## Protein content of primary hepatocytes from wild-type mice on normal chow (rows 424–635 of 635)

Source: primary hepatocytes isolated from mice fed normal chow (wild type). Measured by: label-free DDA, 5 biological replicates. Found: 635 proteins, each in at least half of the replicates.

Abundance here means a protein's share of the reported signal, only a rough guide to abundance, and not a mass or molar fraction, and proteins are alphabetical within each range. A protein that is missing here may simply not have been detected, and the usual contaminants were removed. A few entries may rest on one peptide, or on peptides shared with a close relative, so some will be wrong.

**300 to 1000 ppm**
Acsm5 [A0A140LHR8]; Agmat [A2AS89]; Cmbl [E0CXT6]; Gpt [Q8QZR5]; Mccc2 [Q3ULD5]; Mpst [Q99J99]; Myl6 [Q3TIG9]; Nadk2 [Q14BL1]; Ndufa2 [Q9CQ75]; Ndufs3 [Q9DCT2]; Sec22b [E9Q6R3].

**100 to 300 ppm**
Acbd5 [A0A2I3BRB9]; Aco1 [P28271]; Acot13 [Q9CQR4]; Akr1c13 [Q54A37]; Akr1c19 [G3X9Y6]; Akr7a2 [Q8CG76]; Aldh1b1 [Q9CZS1]; Amacr [Q91YQ8]; Anxa5 [P48036]; Anxa6 [P14824]; Apoe [P08226]; Apool [Q78IK4]; Arf3 [P61205]; Arf4 [P61750]; Arf5 [P84084]; Asgr1 [B1AR34].
Atp11c [E9QKK8]; Atp2a2 [O54994]; Bcap31 [Q3U9U5]; Bckdha [P50136]; Bsg [J3QP71]; C3 [P01027]; Canx [P35564]; Cbr1 [A0A338P684]; Cbr4 [Q91VT4]; Cct2 [Q9JJD8]; Cct7 [A0A0N4SV00]; Clpp [Q3UGW4]; Cltc [Q68FD5]; Cmpk1 [Q9DBP5]; Cnpy2 [A0A1W2P729]; Coq8a [Q60936].
Coq9 [F6SFF5]; Cpt1a [A8ASF5]; Creld2 [Q9CYA0]; Ctsd [Q8VCK2]; Ctsz [Q9WUU7]; Cyp2c68 [K7N6C2]; Dcxr [A2AC16]; Ddah1 [Q9CWS0]; Ddx3y [Q3U484]; Decr2 [Q3TR93]; Dhcr7 [O88455]; Dlat [Q8BMF4]; Dpys [Q9EQF5]; Eef1b2 [A0A087WS46]; Emc2 [Q9CRD2]; Entpd5 [Q9WUZ9].
Fahd2a [Q3TC72]; Fgg [Q8VCM7]; Galm [Q3TSZ4]; Ganab [Q8BHN3]; Gatd3 [Q9D172]; Gbe1 [F6ZHD8]; Gcat [A0A2R8VHE4]; Gdi2 [Q3TIY6]; Gldc [Q8BJQ7]; Glrx5 [Q80Y14]; Glul [P15105]; Glyctk [E0CZG7]; Gm4952 [Q5FW57]; Gpt2 [Q8BGT5]; Gsr [Q3U9R7]; H2-K1 [A0A494BA33].
H6pd [Q8CFX1]; Hagh [E9PYA3]; Hal [P35492]; Hdlbp [A0A087WP83]; Hibch [Q8QZS1]; Hmox1 [Q3U5H8]; Hnrnpa3 [A2AL12]; Hnrnpab [Q9D6G1]; Hnrnph1 [O35737]; Hnrnpm [B8JK33]; Hyou1 [Q9JKR6]; Kynu [Q8R0F7]; Letm1 [Q9Z2I0]; Lgals9 [B1AQR8]; Lmna [P48678]; Lonp1 [Q8CGK3].
Lpcat3 [A0A0N4SUM3]; Lrpprc [Q6PB66]; Me1 [Q3TQP6]; Mt1 [P02802]; Mt2 [P02798]; Mug1 [P28665]; Naxe [Q8K4Z3]; Ndufa13 [Q9ERS2]; Ndufa5 [Q9CPP6]; Ndufb10 [Q9DCS9]; Ndufs7 [Q9DC70]; Ndufs8 [Q3UY05]; Ndufv1 [D3YUM1]; Nherf1 [P70441]; Pa2g4 [P50580]; Pabpc1 [P29341].
Pah [P16331]; Pdha1 [P35486]; Pdia5 [Q921X9]; Pipox [Q9D826]; Prkcsh [O08795]; Prodh [A0A0R4J1T9]; Psmb4 [P99026]; Rab1a [P62821]; Rab1b [Q3V3C2]; Rnh1 [Q3UM23]; Rpl10 [I7HLV2]; Rpl14-ps1 [Q569Z0]; Rpl19 [A2A547]; Rpl22 [P67984]; Rpl23a [Q91YK6]; Rpl24 [Q8BP67].
Rpl28 [P41105]; Rpl36a-ps1 [A0A2I3BPG9]; Rps16 [P14131]; Rps18 [S4R1N6]; Rps19 [Q9CZX8]; Rps28 [G3UYV7]; Rps3a [P97351]; Rrbp1 [Q99PL5]; Sec14l4 [Q8R0F9]; Sec61b [Q9CQS8]; Serpina3k [A0A0R4J0I1]; Sfxn2 [A0A494B9V3]; Slc25a11 [Q9CR62]; Snd1 [Q3TW51]; Stt3a [P46978]; Tcp1 [P11983].
Tf [Q921I1]; Timm8b [P62077]; Tmed10 [Q9D1D4]; Tmed4 [Q8R1V4]; Tpm3 [Q58E70]; Txndc5 [Q3UWX1]; Uba1 [Q02053]; Ybx1 [A2BGG7].

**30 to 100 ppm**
Acss2 [Q8C141]; Ahsg [A0A338P703]; Alad [P10518]; Anxa4 [Q9R0V2]; Anxa7 [Q07076]; Aox3 [Q9CW59]; Apex1 [D3Z124]; Atad3a [Q925I1]; Clybl [Q8R4N0]; Cnbp [Q3U935]; Crot [Q9DC50]; Cyp4a14 [O35728]; Cyp4v2 [Q9DBW0]; Dars [Q3TF87]; Dnpep [Q8BPW9]; Dpyd [Q8CHR6]; Eppk1 [Q8R0W0]; Eprs [B9EIU1]; Erp44 [Q3URM4]; Faah [Q3UUF0]; Faf2 [Q3TDN2]; Fis1 [Q9CQ92]; Flnb [Q80X90]; Gc [P21614]; Gckr [Q91X44]; Gorasp2 [A2ATI9]; Gpd2 [Q64521]; Hsdl2 [Q2TPA8]; Iqgap2 [B9EKK3].
Kyat3 [Q71RI9]; Lactb [Q9EP89]; Mavs [Q8VCF0]; Mbl2 [P41317]; Naga [Q3U6T2]; Ncl [P09405]; Nomo1 [Q6GQT9]; Pck1 [Q8BSX3]; Pgls [D3Z4X1]; Pgrmc2 [Q80UU9]; Prodh2 [Q8VCZ9]; Psma1 [Q8BTU5]; Psmb5 [O55234]; Psmb6 [Q60692]; Psmd2 [E9Q2S8]; Q8BMZ8 (eIF3h C-terminal domain-containing protein); Rab14 [Q50HW9]; Rab18 [P35293]; Rdx [P26043]; Rmdn3 [Q3UJU9]; Sec13 [Q9D1M0]; Sec23a [E9Q1S3]; Serbp1 [A0A0N4SUQ1]; Slc16a1 [Q8BPS5]; Slco1b2 [A0A0N4SUN2]; Spcs2 [A0A140LIK0]; Sptan1 [Q3TYI8]; Srprb [P47758]; Tmem30a [Q8VEK0].
Tomm70a [Q3TSX8]; Tpm1 [E9Q453]; Uqcrq [Q9CQ69]; Vars [Q3U3D3].

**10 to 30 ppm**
Cct8 [Q9CS06]; Hspa4 [Q61316]; Tardbp [A0A087WR97].